SON, Uncharacterized protein, Gallus gallus

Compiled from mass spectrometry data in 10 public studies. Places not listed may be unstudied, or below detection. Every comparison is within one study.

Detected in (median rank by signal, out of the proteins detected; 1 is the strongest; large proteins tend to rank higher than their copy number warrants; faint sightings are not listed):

bursa of Fabricius (Gallus gallus with Reticuloendotheliosis virus) — rank 400 of 5600 (1 study)
midbrain — rank 810 of 5800 (1 study)
embryonic fibroblasts — rank 1000 of 2300 (1 study)
DT40 cells — rank 1500 of 4100 (1 study)
liver — rank 2200 of 5300 (1 study)
brain — rank 2700 of 6300 (1 study)
chondrogenic micromass culture — rank 3800 of 5900 (1 study)

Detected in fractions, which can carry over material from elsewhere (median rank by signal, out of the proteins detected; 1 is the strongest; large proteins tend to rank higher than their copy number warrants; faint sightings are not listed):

cultured cells, chromosome scaffold — rank 30 of 300 (1 study)
DT40 cells, chromatin — rank 340 of 4200 (1 study)

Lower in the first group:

day 15 vs day 1 of chondrogenic culture [chondrogenic micromass cultures from chicken embryonic limb bud chondroprogenitor cells]: 2.9× (n=3)
day 6 vs day 1 of chondrogenic culture [chondrogenic micromass cultures from chicken embryonic limb bud chondroprogenitor cells]: 5.2× (n=3)

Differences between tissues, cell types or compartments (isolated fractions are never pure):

migrasomes (collagen) vs cell body [Gallus gallus embryo cells]: 3× lower (n=3)
migrasomes (trypsin) vs cell body [Gallus gallus embryo cells]: 2.8× lower (n=2)

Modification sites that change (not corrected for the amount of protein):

S1182 phosphorylation (A0A3Q2TXG3): 4 h incubation at 37.8 °C vs diapause [chicken embryos (blastoderm)]: 1.4× higher (n=3)
S1596+S1603 phosphorylation (A0A3Q2TXG3): diapause (cold storage at 16 °C for about a week) vs fresh [chicken embryos (blastoderm)]: 1.4× higher (n=3)
S1742+S1745+S1747+S1752 phosphorylation (A0A3Q2TXG3): 4 h incubation at 37.8 °C vs diapause [chicken embryos (blastoderm)]: 1.3× lower (n=3)
S1752+S1755 phosphorylation (A0A3Q2TXG3): diapause (cold storage at 16 °C for about a week) vs fresh [chicken embryos (blastoderm)]: 1.3× higher (n=3)
S1752+S1755 phosphorylation (A0A3Q2TXG3): 4 h incubation at 37.8 °C vs diapause [chicken embryos (blastoderm)]: 1.8× lower (n=3)
S1840+S1850 phosphorylation (A0A3Q2TXG3): diapause (cold storage at 16 °C for about a week) vs fresh [chicken embryos (blastoderm)]: 1.4× higher (n=3)
S974 phosphorylation (A0A3Q2TXG3): diapause (cold storage at 16 °C for about a week) vs fresh [chicken embryos (blastoderm)]: 1.4× lower (n=3)
S974 phosphorylation (A0A3Q2TXG3): 4 h incubation at 37.8 °C vs diapause [chicken embryos (blastoderm)]: 1.3× higher (n=3)
T1773+S1779 phosphorylation (A0A3Q2TXG3): 4 h incubation at 37.8 °C vs diapause [chicken embryos (blastoderm)]: 1.5× higher (n=3)
T1870 phosphorylation (A0A3Q2TXG3): diapause (cold storage at 16 °C for about a week) vs fresh [chicken embryos (blastoderm)]: 1.5× higher (n=3)
T1870 phosphorylation (A0A3Q2TXG3): 4 h incubation at 37.8 °C vs diapause [chicken embryos (blastoderm)]: 1.4× lower (n=3)
T1969 phosphorylation (A0A3Q2TXG3): 4 h incubation at 37.8 °C vs diapause [chicken embryos (blastoderm)]: 1.3× lower (n=3)
T1998 phosphorylation (A0A3Q2TXG3): 4 h incubation at 37.8 °C vs diapause [chicken embryos (blastoderm)]: 1.3× lower (n=3)
T2027+S2038 phosphorylation (A0A3Q2TXG3): diapause (cold storage at 16 °C for about a week) vs fresh [chicken embryos (blastoderm)]: 1.6× lower (n=3)
T2027+S2038 phosphorylation (A0A3Q2TXG3): 4 h incubation at 37.8 °C vs diapause [chicken embryos (blastoderm)]: 1.8× higher (n=3)
T372 phosphorylation (A0A3Q2TXG3): 4 h incubation at 37.8 °C vs diapause [chicken embryos (blastoderm)]: 1.3× lower (n=3)